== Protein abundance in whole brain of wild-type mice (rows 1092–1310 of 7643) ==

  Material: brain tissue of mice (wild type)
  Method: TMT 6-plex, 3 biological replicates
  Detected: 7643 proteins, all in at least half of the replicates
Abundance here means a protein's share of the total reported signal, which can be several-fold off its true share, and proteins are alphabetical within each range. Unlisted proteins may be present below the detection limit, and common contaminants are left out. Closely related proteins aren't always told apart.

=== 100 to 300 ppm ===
Abcb1a; Abhd12; Abhd16a; Ablim2; Acadm; Acan; Acot9; Actr3b; Adcy5; Adk; Adss2; Adssl1; Ahi1; Ak5; Akap9; Anxa3; Apoo; App; Arfgef3; Arpc4; Asap1; Atp2a3; Atp5mg; Atp9a; Atxn10; Atxn2l; Bclaf1; Bphl; Cacna1a; Cacna2d3.
Cacnb1; Cadps2; Cald1; Camkk2; Camsap1; Caprin1; Cdk5; Chl1; Chmp4b; Ckm; Clu; Clybl; Cnksr2; Crat; Cryz; Ctnna1; Cyp46a1; Ddx46; Decr1; Diap1; Diras2; Dlgap1; Dlgap4; Dmd; Dnajb4; Dnm1; Dock3; Dock4; Drg2; Eef1d.
Eif2s1; Eif3h; Eif3l; Eif5; Elavl1; Elmo2; Elp1; Enpp6; Ensa; Epb4.1; Ephx1; Ermn; Erp29; Esyt1; Exoc2; Exoc3; Exoc7; Fabp5; Fech; Fermt2; Fmn2; Fth1; Fxr1; G3bp2; Gapvd1; Glg1; Gltp; Gnal; Gnl1; Gpd1l.
Gps1; Grk2; Grm1; Gsta4; Gtf2i; Hcn2; Hdgfl3; Hibadh; Hras; Icam5; Ilf2; Inpp1; Inpp5f; Ipo5; Itpka; Kalrn; Kcna1; Kctd12; Kif3a; Kras; Lactb; Lancl2; Lrrc59; Mag; Map1lc3a; Mapk10; Mark2; Mars; Mccc1; Micu1.
Micu3; Mpp3; Mtch1; Nampt; Nceh1; Nckipsd; Ndrg4; Ndufb9; Ndufc2; Ndufs6; Nebl; Negr1; Ngef; Nomo1; Nop56; Nptxr; Nup93; Omp; Osbpl8; Palm2Akap2; Pde4b; Pfn2; Pgrmc1; Pip4k2c; Pitpnm1; Plaa; Plxnb1; Polr2a; Ppm1a; Ppp2r5e.
Ppp3cb; Prkcsh; Prmt1; Prph; Prrc2a; Psma6; Psmd13; Ptk2; Rab5a; Rab6b; Rabggta; Rabl6; Rad23b; Ranbp1; Rap1gap; Rasa3; Rcn2; Rhog; Rida; Rpl19; Rpl21; Rplp2; Rpn2; Rps10; Rps11; Rps18; RTRAF; Sart3; Scg2; Sec23ip.
Set; Sh3kbp1; Sik3; Slc25a22; Slc27a4; Slc30a9; Slc32a1; Slc6a17; Slmap; Smarca2; Smarca5; Snph; Spr; Srrm2; Srrt; Strap; Strn; Sugt1; Syt12; Tenm4; Tfrc; Tom1l2; Tpt1; Trim3; Tst; Twf1; Uba2; Uba6; Ube3a; Ubtf.
Ubxn6; Uchl3; Usp24; Vps11; Vps45; Vps53; Wdr44; Wdr47; Xpnpep1.